**TCDM_08466 cytochrome-b5 reductase, Trypanosoma cruzi**

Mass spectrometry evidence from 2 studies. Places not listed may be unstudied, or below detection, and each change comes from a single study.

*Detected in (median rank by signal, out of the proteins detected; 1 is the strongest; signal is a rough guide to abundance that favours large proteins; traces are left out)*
cultured cells: no. 400 of 3400 (2 studies, 350 to 450)

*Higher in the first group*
metacyclic trypomastigotes vs epimastigotes, in Trypanosoma cruzi Sylvio X10 metacyclic trypomastigotes purified from culture vs Trypanosoma cruzi Sylvio X10 epimastigotes from axenic culture: 2.7× (n=4)

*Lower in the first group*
amastigotes vs epimastigotes, in Trypanosoma cruzi Sylvio X10 amastigotes purified from infected H9-C2 cardiomyocyte cultures vs Trypanosoma cruzi Sylvio X10 epimastigotes from axenic culture: 2.4× (n=4)
cell-derived trypomastigotes vs epimastigotes, in Trypanosoma cruzi Sylvio X10 cell culture-derived trypomastigotes from infected H9-C2 cardiomyocyte cultures vs Trypanosoma cruzi Sylvio X10 epimastigotes from axenic culture: 3× (n=4)